## SER3 D-3-phosphoglycerate dehydrogenase 1 in Saccharomyces cerevisiae [P40054]

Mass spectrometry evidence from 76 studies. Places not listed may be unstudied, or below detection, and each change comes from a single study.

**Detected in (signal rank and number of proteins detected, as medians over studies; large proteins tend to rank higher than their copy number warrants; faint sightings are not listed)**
meiotic cells; rank 440 of 2600 (1 study)
cultured cells; rank 540 of 3000 (70 studies, middle half 340 to 1200)
yeast bread (Triticum aestivum with Saccharomyces cerevisiae); rank 860 of 1400 (1 study)

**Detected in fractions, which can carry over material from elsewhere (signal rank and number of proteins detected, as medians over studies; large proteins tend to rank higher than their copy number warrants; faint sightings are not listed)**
cultured cells, cytosol; rank 420 of 2600 (1 study)
cultured cells, mitochondria; rank 620 of 4100 (1 study)
cultured cells, chromatin; rank 980 of 4600 (1 study)

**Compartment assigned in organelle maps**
cytosol; yeast cells

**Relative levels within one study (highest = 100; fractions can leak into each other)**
fractions of cultured cells: cytosol 100, 3,000 g pellet 27, 1,000 g pellet 22, 12,000 g pellet 20, down to 78,000 g pellet 3

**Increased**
Saccharomyces cerevisiae chemostat cultures at dilution rate 0.2 per hour; nitrogen limitation (C/N 50) vs carbon limitation: 3.5x (n=2)
Saccharomyces cerevisiae chemostat cultures at dilution rate 0.2 per hour; nitrogen limitation (C/N 115) vs carbon limitation: 3.3x (n=2)
Saccharomyces cerevisiae cells; 42 °C for 60 min vs 25 °C, wild type: 1.8x (n=3)
Saccharomyces cerevisiae cells; 42 °C for 60 min vs 25 °C, Hsf1-depleted Msn2/4-deleted cells: 2.7x (n=3)
Saccharomyces cerevisiae anchor-away strain cells; 42 °C for 30 min vs 25 °C, Hsf1-depleted Msn2/4-deleted cells: 2.2x (n=3)
Saccharomyces cerevisiae cells; 2 h recovery vs YPE growth, wild type: 1.6x (n=3)
clarified lysate of Saccharomyces cerevisiae BY4742 cells from log-phase culture; desiccated and rehydrated soluble fraction vs total lysate: 2.1x (n=3)
Saccharomyces cerevisiae cells; gid4 deletion vs wild type, both on glucose: 1.6x (n=4)
Saccharomyces cerevisiae cells; ethanol vs glucose as carbon source, wild type: 2.4x (n=4)

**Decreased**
whole-cell extract of alpha-factor G1-arrested Saccharomyces cerevisiae cells; Zeocin vs untreated, in wild-type cells: 1.4x (n=3)
whole-cell extract of alpha-factor G1-arrested Saccharomyces cerevisiae cells; Zeocin vs untreated, in arp8 deletion cells: 1.5x (n=3)
Saccharomyces cerevisiae BY4741 yeast cells; GC7 vs no GC7, both in wild type under 6 h nitrogen starvation: 1.6x (n=4)
Saccharomyces cerevisiae BY4741 yeast cells; spe1 deletion vs wild type, both under 6 h nitrogen starvation: 2.9x (n=4)
exponentially growing Saccharomyces cerevisiae W303 cells in YEPD medium at 25 °C; ubc4 deletion vs wild type: 2.4x (n=3)
Saccharomyces cerevisiae W303-derived yeast cells; atg13 pho81 double deletion vs wild type, both under nitrogen starvation: 1.6x (n=3)
whole cells of Saccharomyces cerevisiae strain BY4741; oleate vs glucose as carbon source: 1.5x (n=4)

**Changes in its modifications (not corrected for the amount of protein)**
T56 phosphorylation (P40054): Saccharomyces cerevisiae cells grown in SD medium; heat shock vs exponential growth, both untreated: 2.4x higher (n=3)
T56 phosphorylation (P40054): Saccharomyces cerevisiae wild-type cells grown in synthetic dextrose complete medium; nitrogen starvation vs exponential growth, wild type: 1.9x higher (n=6)